nuo-49 NADH-ubiquinone oxidoreductase 49 kDa subunit, mitochondrial, Neurospora crassa

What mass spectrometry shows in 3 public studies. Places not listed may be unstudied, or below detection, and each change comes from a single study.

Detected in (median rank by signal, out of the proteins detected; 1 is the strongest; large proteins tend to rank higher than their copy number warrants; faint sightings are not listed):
- conidia | rank 450 of 3600 (1 study)
- mycelium | rank 600 of 3600 (1 study)
- cultured cells | rank 580 of 3200 (2 studies, 450 to 720)